# All-trans-retinol dehydrogenase [NAD(+)] ADH1B (ADH1B) in Homo sapiens

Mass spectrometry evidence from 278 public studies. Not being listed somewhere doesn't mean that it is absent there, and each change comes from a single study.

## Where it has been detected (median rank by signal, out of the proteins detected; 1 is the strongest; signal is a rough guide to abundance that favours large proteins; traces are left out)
hepatocytes — #2 of 3500 (7 studies, 1 to 7)
primary hepatocytes — #5 of 4900 (3 studies, 2 to 5)
liver — #5 of 4700 (21 studies, middle half 3 to 14)
hepatocyte spheroids — #5 of 3200 (3 studies, 3 to 6)
metastatic pancreatic ductal adenocarcinoma tumor — #19 of 7000 (1 study)
visceral adipose tissue — #13 of 2300 (3 studies, 6 to 22)
thoracic aorta — #24 of 6800 (1 study)
liver spheroids — #22 of 3700 (2 studies, 14 to 30)
cultured adipocytes — #33 of 6000 (1 study)
HepaRG cells — #21 of 2200 (3 studies, 17 to 39)
liver perfusate — #6 of 170 (1 study)
bile — #38 of 2000 (2 studies, 17 to 58)
infrarenal aorta — #43 of 2300 (1 study)
liver microtissues — #33 of 1300 (1 study)
adrenal gland — #74 of 6300 (3 studies, 55 to 380)
lung — #49 of 2600 (9 studies, middle half 32 to 84)
lymph node perfusate — #42 of 1500 (1 study)
femoral artery — #86 of 3600 (1 study)
liver metastasis — #120 of 7000 (1 study)
colon mucosa — #88 of 3700 (4 studies, 59 to 92)
thrombus — #75 of 2300 (1 study)
blood — #42 of 710 (1 study)
colon — #110 of 4300 (8 studies, middle half 76 to 240)
colon submucosa/wall — #95 of 3000 (1 study)
SGBS preadipocytes — #89 of 2600 (1 study)
kidney tubulointerstitium — #140 of 6800 (1 study)
subcutaneous adipose tissue — #98 of 3100 (4 studies, 10 to 210)
adipocytes — #110 of 3700 (2 studies, 88 to 140)
breast — #96 of 2600 (5 studies, 13 to 390)
alveoli — #72 of 1400 (1 study)
appendix — #87 of 2000 (1 study)
left atrium — #140 of 5300 (1 study)
anus — #100 of 2600 (1 study)
skin — #120 of 3200 (10 studies, middle half 87 to 260)
right atrium — #160 of 5200 (2 studies, 110 to 220)
mature scar — #85 of 1400 (1 study)
carotid atherosclerotic plaque — #140 of 3000 (2 studies, 120 to 150)
carotid artery — #88 of 1200 (2 studies, 50 to 130)
lung alveoli — #120 of 1700 (1 study)
ileum — #180 of 3500 (1 study)
lung tumor — #210 of 4700 (5 studies, 150 to 680)
uterosacral ligament — #95 of 870 (1 study)
urinary bladder — #220 of 4600 (1 study)
skull bone marrow — #220 of 4300 (1 study)
synovial membrane — #270 of 7000 (1 study)
kidney perfusate — #59 of 310 (1 study)
tonsil — #170 of 2200 (1 study)
sural nerve — #110 of 920 (1 study)
coronary artery — #110 of 880 (1 study)
dermis — #160 of 1800 (2 studies, 150 to 170)
fibroblastic foci — #170 of 2000 (2 studies, 49 to 300)
right ventricle myocardium — #200 of 2600 (1 study)
arterial media — #100 of 670 (1 study)
synovial fibroblasts — #320 of 6000 (1 study)
seminal vesicle — #190 of 1800 (1 study)
proximal colon — #180 of 1600 (1 study)
mammary gland — #140 of 950 (1 study)
trigeminal ganglion — #220 of 2300 (1 study)
pancreatic tumor — #410 of 7600 (3 studies, 390 to 560)
lung adenocarcinoma — #350 of 4800 (2 studies, 87 to 610)
terminal ileum — #200 of 1500 (1 study)
pancreas — #310 of 3600 (6 studies, 120 to 2100)
melanoma — #410 of 6100 (2 studies, 220 to 600)
myospheres — #290 of 2500 (1 study)
myocardium — #310 of 2800 (1 study)
temporal artery — #390 of 4200 (1 study)
metastatic tumor — #280 of 2100 (1 study)
iPSC-derived astrocytes — #520 of 6800 (2 studies, 400 to 630)
bile duct — #330 of 2800 (2 studies, 58 to 600)
skeletal muscle myotubes — #360 of 3300 (1 study)
cardiac fibroblasts — #400 of 3900 (1 study)
muscle-tendon tissue — #360 of 3000 (1 study)
thyroid — #290 of 1900 (2 studies, 240 to 350)
tubulointerstitium — #240 of 1300 (1 study)
kidney — #390 of 3100 (8 studies, middle half 290 to 470)
pancreatic stroma — #320 of 2000 (1 study)
distal colon — #310 of 1600 (1 study)
honeycomb cyst airway — #460 of 3500 (1 study)
HCA2 fibroblasts — #360 of 2000 (1 study)
kidney cortex — #550 of 4600 (2 studies, 94 to 1000)
epithelium overlying fibroblastic foci — #440 of 2500 (1 study)
cancer-associated fibroblasts — #720 of 6700 (2 studies, 350 to 1100)
intracranial artery — #180 of 420 (1 study)
small airway — #480 of 2600 (1 study)
exocrine pancreas parenchyma — #460 of 2500 (1 study)
drain fluid — #390 of 1500 (1 study)
occipital artery — #670 of 4200 (1 study)
pelvis — #780 of 5400 (1 study)
breast tumor — #710 of 4000 (4 studies, 410 to 1400)
ascending colon — #540 of 2300 (1 study)
spleen — #660 of 3200 (1 study)
colorectal adenoma — #860 of 5200 (2 studies, 810 to 900)
pancreatic neuroendocrine neoplasm — #1000 of 7000 (1 study)
left ventricle — #950 of 6200 (3 studies, 330 to 1100)
type 1 skeletal muscle fibers — #520 of 1900 (1 study)
pancreatic islets — #830 of 4700 (3 studies, 280 to 950)
jejunal mucosa — #970 of 6400 (1 study)
lung fibroblasts on scaffold — #260 of 390 (1 study)
skull — #940 of 5100 (1 study)
type 2 skeletal muscle fibers — #580 of 1900 (1 study)
pericytes — #1100 of 6500 (1 study)
pericytes (Homo sapiens with Severe acute respiratory syndrome coronavirus 2) — #1100 of 6500 (1 study)
pericytes (Homo sapiens with Human immunodeficiency virus 1 with Severe acute respiratory syndrome coronavirus 2) — #1200 of 6500 (1 study)
skeletal muscle — #700 of 2300 (14 studies, middle half 550 to 1000)
tumor — #1200 of 6200 (1 study)
lung airway cells — #570 of 1500 (1 study)
left ventricle myocardium — #660 of 1800 (2 studies, 530 to 800)
sonicate fluid — #680 of 1900 (2 studies, 440 to 930)
intestine — #770 of 2400 (2 studies, 130 to 1400)
vertebra — #1200 of 5700 (1 study)
heart left ventricle — #1100 of 4300 (4 studies, 520 to 1700)
gastric tumor stroma — #650 of 1500 (1 study)
skeletal muscle fibers — #820 of 2400 (4 studies, 390 to 1500)
mitral valve — #760 of 1900 (2 studies, 170 to 1400)
colorectal tumor — #1100 of 4000 (5 studies, 360 to 3100)
coronary artery smooth muscle cells — #1100 of 3600 (2 studies, 620 to 1500)
exocrine pancreas — #1400 of 5800 (2 studies, 430 to 2400)
esophagus — #1400 of 5900 (2 studies, 1200 to 1700)
HFFF-TERT fibroblasts (Homo sapiens with human cytomegalovirus) — #1400 of 5800 (1 study)
interventricular septum — #1400 of 5400 (1 study)
fibroblasts (Homo sapiens with Murine respirovirus) — #1600 of 7300 (1 study)
pelvis bone marrow — #1400 of 5500 (1 study)
fibroblasts (Homo sapiens with human cytomegalovirus) — #1600 of 6600 (1 study)
heart — #1300 of 4300 (2 studies, 550 to 2100)
olfactory bulb — #1200 of 3300 (1 study)
craniopharyngioma — #1500 of 5300 (1 study)
soleus muscle — #1400 of 4700 (2 studies, 1000 to 1800)
pleura — #1600 of 5500 (1 study)
fibroblasts — #1700 of 6000 (2 studies, 1600 to 1900)
thyroid gland — #1500 of 4100 (2 studies, 1200 to 1800)
Burkitt lymphoma tumor — #1700 of 4900 (1 study)
dermal fibroblasts — #1900 of 5900 (3 studies, 700 to 3800)
lymph node — #1100 of 2000 (1 study)
gastric tumor tissue immune cells — #1100 of 1600 (1 study)
vertebra bone marrow — #2000 of 5400 (1 study)
testis — #1300 of 2000 (1 study)
kidney tubules — #2000 of 5000 (1 study)
ovarian tumor — #2400 of 6800 (2 studies, 910 to 3900)
ovarian carcinoma — #1900 of 4400 (1 study)
cerebral cortex — #2400 of 5600 (1 study)
white matter — #3100 of 6900 (1 study)
hippocampus — #2400 of 4100 (1 study)
nasal mucosa — #2400 of 4000 (1 study)
MRC-5 cells — #3100 of 5900 (1 study)
colon organoids — #3600 of 7500 (1 study)
HFFF-TERT fibroblasts — #3100 of 5700 (1 study)
oral squamous cell carcinoma — #2900 of 4600 (1 study)
astrocytes (Homo sapiens with Severe acute respiratory syndrome coronavirus 2) — #3200 of 5600 (1 study)
colon goblet cells — #3600 of 6800 (1 study)
astrocytes (Homo sapiens with Human immunodeficiency virus 1 with Severe acute respiratory syndrome coronavirus 2) — #3400 of 5600 (1 study)
MRC-5 cells (Homo sapiens with Simian adenovirus Y25 with Severe acute respiratory syndrome coronavirus 2) — #3500 of 5900 (1 study)
mesenchymal stem cells — #3700 of 6300 (1 study)
HFFF-TERT fibroblasts (Homo sapiens with Human betaherpesvirus 5) — #4100 of 7000 (2 studies, 4000 to 4300)
HFFF-TERT fibroblasts (Homo sapiens with Vaccinia virus) — #3800 of 5800 (1 study)
head and neck squamous cell carcinoma tumor — #5100 of 9200 (1 study)
jejunal enterocytes — #4100 of 6200 (1 study)
kidney tubular epithelial cells — #6100 of 9200 (1 study)

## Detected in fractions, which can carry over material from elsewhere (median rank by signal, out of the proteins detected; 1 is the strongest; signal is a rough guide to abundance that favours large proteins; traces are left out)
liver, S9 fraction — #1 of 850 (1 study)
liver, low-speed pellet — #3 of 3600 (1 study)
liver, RIPA-soluble fraction — #3 of 2200 (1 study)
primary hepatocytes, culture medium — #2 of 870 (1 study)
liver, microsomes — #7 of 3800 (1 study)
liver, RIPA-insoluble fraction — #6 of 1600 (1 study)
lung, soluble fraction — #11 of 2300 (1 study)
breast adipose tissue, extracellular vesicles — #40 of 2300 (1 study)
liver, mitochondria — #21 of 520 (1 study)
kidney machine perfusate, depleted of abundant proteins — #29 of 600 (1 study)
lung, insoluble fraction — #54 of 1400 (1 study)
HepaRG cells, culture medium — #32 of 260 (1 study)
appendix, lysosome-enriched fraction — #100 of 2100 (1 study)
virions (Human betaherpesvirus 5 with Homo sapiens) — #120 of 2800 (1 study)
omentum, extracellular matrix — #87 of 730 (1 study)
skin, cellular extract — #140 of 1500 (1 study)
dermis, salt-extractable matrix — #120 of 640 (1 study)
blood, depleted of abundant proteins — #140 of 710 (1 study)
lung, extracellular vesicles — #230 of 1800 (1 study)
carotid atherosclerotic plaque, extracellular vesicles — #200 of 1100 (1 study)
adipocytes, mitochondria — #340 of 2000 (1 study)
engineered vascular tissue, ECM-enriched extract (guanidine) — #1500 of 7800 (1 study)
engineered vascular tissue, soluble extract — #1900 of 8100 (1 study)
metastatic melanoma tissue, extracellular vesicles — #1700 of 6000 (1 study)
foreskin fibroblasts, cytoplasm — #1700 of 5900 (1 study)

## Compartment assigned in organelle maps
cytoplasm — liver
cytosol — SGBS adipocytes

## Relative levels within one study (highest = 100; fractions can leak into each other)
hepatocytes 100, Kupffer cells 4, hepatic stellate cells 1, liver sinusoidal endothelial cells 1
white adipose tissue 100, adipocytes 90, stromal vascular fraction 37
gastric tumor stroma 100, gastric tumor tissue immune cells 47

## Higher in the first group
human ASC/TERT1 adipose-derived mesenchymal stem cells carrying an empty vector | osteogenic induction for 14 days vs growth medium (day 0), mock control cells | 28× (n=3)
human ASC/TERT1 adipose-derived mesenchymal stem cells carrying a control shRNA vector | osteogenic induction for 14 days vs growth medium (day 0), control shRNA cells | 48× (n=3)
primary human brain astrocytes cultured from healthy cortical tissue | SARS-CoV-2 infection vs mock | 1.6× (n=3)
primary human brain astrocytes cultured from healthy cortical tissue | HIV-1 and SARS-CoV-2 co-infection vs mock | 1.5× (n=3)
serum of patients undergoing elective major surgery | end of surgery vs before surgery | 1.9× (n=20)
human bone marrow-derived mesenchymal stromal cells expanded in culture | adipogenic differentiation (14 days) vs undifferentiated | quantified only in Adipocytes (n=5)
goblet cells of human colon organoids grown in vitro vs stem cells of human colon organoids grown in vitro | goblet cells vs stem cells | 2.6× (n=3)
normal human dermal fibroblasts cultured in vitro | conversion into adipocyte-like cells vs non-converted fibroblasts | 340× (n=6)
adipocytes differentiated in culture from stromal vascular fraction cells of human subcutaneous adipose tissue | rosiglitazone vs solvent control | 7.1× (n=7)
human iPSC-derived cardiomyocytes | day 60 vs day 5 of maturation, cTnC D65A mutant | quantified only in D65A day 60 flat (n=3)
formalin-fixed paraffin-embedded kidney explant tissue from humans | diabetic kidney disease vs non-diseased kidney | 1.7× (n=5)
fresh-frozen tumour tissue from patients with liver or bile duct cancers | hepatocellular carcinoma vs intrahepatic cholangiocarcinoma on normal liver | 5.3× (n=6)
human mesenchymal stem cells during induced adipogenic differentiation | day 2 vs day 0 of adipogenic induction, no inhibitor | 11× (n=3)
human VL-17A cells (HepG2 derivative overexpressing alcohol dehydrogenase and CYP2E1) | 100 mM ethanol for 48 h vs untreated | 1.9× (n=5)

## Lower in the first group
adrenal gland tissue from children | adrenocortical tumour vs normal adrenal tissue | 12× (n=32)
surgically resected breast tissue from patients with triple-negative breast cancer | triple-negative breast tumor vs matched adjacent non-tumor tissue | 12× (n=9)
human carotid artery tissue | complicated lesion vs atheromatous plaque | 8.9× (n=5)
human carotid artery tissue | complicated lesion vs atheromatous plaque | quantified only in Atheroma (n=5)
extracellular vesicles isolated from the interstitium of human colon tissue | colon tumour vs non-tumour mucosa | 10× (n=10)
formalin-fixed paraffin-embedded tissue from colorectal cancer patients | primary colorectal cancer tumour vs normal colon tissue | 8.8× (n=16)
colon tissue of patients with metastatic colorectal cancer | primary colorectal carcinoma vs normal adjacent mucosa | 380× (n=4)
colon tissue from colorectal cancer patients | colorectal cancer tumor vs adjacent normal tissue | 9× (n=45)
colorectal adenocarcinoma tissue of colorectal cancer patients vs colonic mucosa of colorectal cancer patients | colorectal adenocarcinoma vs matched benign colonic mucosa | 7.2× (n=15)
microdissected parenchymal regions of pancreas from pancreatic ductal adenocarcinoma patients | neoplastic parenchyma vs histologically healthy acinar parenchyma | 7.3× (n=9)
culture medium of differentiated human HepaRG cells | 10 µM tebufenpyrad (24 h) vs DMSO solvent control | 2× (n=3)
differentiated human HepaRG hepatocyte-like cells | high-dose deoxynivalenol vs DMSO vehicle | 2.6× (n=4)
3D spheroids of primary human hepatocytes | serum-free substitute vs fetal bovine serum at seeding, 1 week culture | 1.9× (n=4)
3D spheroids of primary human hepatocytes | serum-free substitute vs fetal bovine serum at seeding, 2 weeks culture | 1.7× (n=4)
3D spheroids of primary human hepatocytes | serum-free substitute vs fetal bovine serum at seeding, 3 weeks culture | 1.8× (n=4)
human induced pluripotent stem cells 201B7 vs human dermal fibroblasts HDF1388 in culture | iPSC 201B7 vs parental dermal fibroblasts | quantified only in Fibroblasts (n=3)
infrarenal abdominal aorta tissue from human adults | aneurysm tissue without thrombus vs control aorta | 4.4× (n=5)
liver tissue from patients with hepatocellular carcinoma | hepatocellular carcinoma tumor vs adjacent non-tumor tissue | 8.1× (n=124)
liver tissue of hepatocellular carcinoma patients | hepatocellular carcinoma tumor vs matched adjacent non-tumor tissue | 6.5× (n=8)
formalin-fixed paraffin-embedded liver tissue from patients with hepatocellular carcinoma | lymphocyte-rich hepatocellular carcinoma vs adjacent normal tissue | 2.7× (n=13)
immune cell-depleted cell pellets (tumor, hepatocyte and stromal cells) from liver tissue of patients with hepatocellular carcinoma | hepatocellular carcinoma tumor vs adjacent non-tumorous liver | 3× (n=29)
RIPA-soluble protein fraction of human liver tissue | severe alcohol-related hepatitis vs healthy liver | 10× (n=11)
RIPA-soluble protein fraction of human liver tissue | alcohol-related cirrhosis vs healthy liver | 3.2× (n=11)
RIPA-soluble protein fraction of human liver tissue | severe alcohol-related hepatitis vs alcohol-related cirrhosis | 3.3× (n=12)
RIPA-insoluble protein fraction of human liver tissue | severe alcohol-related hepatitis vs healthy liver | 5.2× (n=11)
RIPA-insoluble protein fraction of human liver tissue | severe alcohol-related hepatitis vs alcohol-related cirrhosis | 2.2× (n=11)
surgically resected lung tissue from lung adenocarcinoma patients | lung adenocarcinoma vs matched adjacent normal lung | 5.5× (n=22)
early-stage non-small cell lung cancer tumours | squamous cell carcinoma vs adenocarcinoma | 1.5× (n=32)
early-stage non-small cell lung cancer tumours | large cell carcinoma vs adenocarcinoma | 1.9× (n=22)
primary human myotubes differentiated in culture from skeletal muscle myoblasts in serum-free medium | IGF1 supplementation vs none, day 5 of differentiation | 2.6× (n=4)
primary human myotubes differentiated in culture from skeletal muscle myoblasts in serum-free medium | IGF1 supplementation vs none, day 7 of differentiation | 2.6× (n=4)
formalin-fixed paraffin-embedded pancreas tissue from people | acinar cell carcinoma vs normal | 4.2× (n=9)
formalin-fixed paraffin-embedded pancreas tissue from people | pancreatoblastoma vs normal | 10× (n=9)
formalin-fixed paraffin-embedded pancreas tissue from people | pancreatic ductal adenocarcinoma vs normal | 7× (n=9)
right ventricular myocardium of human hearts | HFrEF with right ventricular dysfunction vs non-failing donor hearts | 1.7× (n=10)
FFPE salivary gland tissue from patients | salivary duct carcinoma vs non-tumoral tissue | 3.9× (n=3)
in vitro differentiated human SGBS adipocytes | rosiglitazone vs DMSO (8 days) | 1.8× (n=3)
skin biopsies of human volunteers and psoriasis patients | lesional vs normally looking skin of psoriasis patients | 2.3× (n=5)
full-thickness skin biopsies from leg wounds of healthy older adults | 7 days after wounding vs 1 day after wounding | 1.7× (n=14)
uterine fibroid tissue from women undergoing surgery vs uterine myometrium tissue from women undergoing surgery for uterine fibroids | fibroid vs myometrium | 1.9× (n=39)
visceral abdominal adipose tissue of adults | severe obesity vs non-obese controls | 1.7× (n=16)

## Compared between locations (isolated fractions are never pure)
Homo sapiens | primary adipocytes vs stromal vascular fraction | 2.4× higher (n=7)
Homo sapiens | cancer-associated fibroblasts vs cancer cell lines | 15× higher (n=3)
laser-capture microdissected formalin-fixed lung tissue from humans | epithelium overlying fibroblastic foci vs IPF alveoli | 8.2× lower (n=11)
laser-capture microdissected formalin-fixed lung tissue from humans | fibroblastic foci vs IPF alveoli | 1.8× higher (n=12)
Homo sapiens | hepatic stellate cells vs hepatocytes | 1700× lower (n=3)
Homo sapiens | liver sinusoidal endothelial cells vs hepatocytes | 4400× lower (n=3)
Homo sapiens | islets vs exocrine tissue, non-pregnant | 1.9× lower (n=6)
Homo sapiens | fibroblast-like synoviocytes vs mesenchymal stromal cells | 400× higher (n=5)
Homo sapiens | visceral vs subcutaneous adipose tissue | 1.7× higher (n=32)
Homo sapiens | whole adipose tissue vs stromal vascular fraction | 2.8× higher (n=7)